Protein F37C4.5 (F37C4.5) in Caenorhabditis elegans

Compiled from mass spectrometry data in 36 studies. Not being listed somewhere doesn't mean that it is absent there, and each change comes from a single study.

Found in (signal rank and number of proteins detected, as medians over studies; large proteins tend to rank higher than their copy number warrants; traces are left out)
- whole worm | rank 59 of 1400 (1 study)
- dauer larva | rank 96 of 3100 (1 study)
- whole body | rank 170 of 4700 (11 studies, middle half 100 to 250)
- gravid adult | rank 170 of 3400 (1 study)
- whole animal | rank 200 of 4300 (5 studies, 37 to 250)
- whole organism | rank 190 of 3800 (7 studies, 110 to 220)
- L4 larva | rank 240 of 3800 (2 studies, 230 to 260)
- young adult | rank 230 of 3000 (4 studies, 99 to 630)
- germline | rank 150 of 720 (1 study)
- whole body (Caenorhabditis elegans with Salmonella enterica) | rank 98 of 320 (1 study)
- gonad | rank 280 of 2500 (1 study)
- larva | rank 330 of 3300 (1 study)
- adult worm | rank 390 of 2100 (1 study)
- intestine | rank 410 of 2100 (1 study)
- embryo | rank 730 of 1900 (1 study)

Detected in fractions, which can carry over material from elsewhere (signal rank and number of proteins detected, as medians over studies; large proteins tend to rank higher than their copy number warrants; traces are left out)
- whole-animal lysate, soluble fraction | rank 41 of 4000 (1 study)
- whole animal, insoluble fraction | rank 110 of 3900 (1 study)
- whole animal, polysomes | rank 320 of 2900 (1 study)
- L4 larva, mitochondria | rank 760 of 5900 (1 study)

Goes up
- single whole adult Caenorhabditis elegans worms | adult day 10 vs adult day 1 | 3.1x (n=10)
- single whole adult Caenorhabditis elegans worms | adult day 5 vs adult day 1 | 6x (n=11)
- insoluble protein aggregates from Caenorhabditis elegans | day 6 vs day 0, wild type | 2.7x (n=3)
- insoluble fraction of lysate from non-synchronized hsp-17 deletion Caenorhabditis elegans heated at 37 °C | added Sip1 vs no added chaperone | 8.7x (n=4)
- whole adult C. elegans worms | day 5 vs day 1 of adulthood, wild type | 1.7x (n=4)
- whole adult C. elegans worms | day 15 vs day 1 of adulthood, wild type | 1.7x (n=4)
- whole adult Caenorhabditis elegans worms fed E. coli HT115 | adult day 12 vs adult day 2, both control RNAi | 2.2x (n=5)
- 1-day-old adult Caenorhabditis elegans wild-type worms | cisplatin (300 ug/ml, 6 h) vs untreated | 1.6x (n=4)

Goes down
- single whole adult Caenorhabditis elegans worms | adult day 10 vs adult day 5 | 1.9x (n=10)
- whole daf-2(e1370) mutant Caenorhabditis elegans larvae | L3 larvae (exiting dauer) vs dauer larvae | 3.5x (n=3)
- whole 4-day-old adult Caenorhabditis elegans EG1285 unc-47p::GFP GABAergic reporter worms | 200 µg/mL silica nanoparticles vs water mock control | 1.8x (n=6)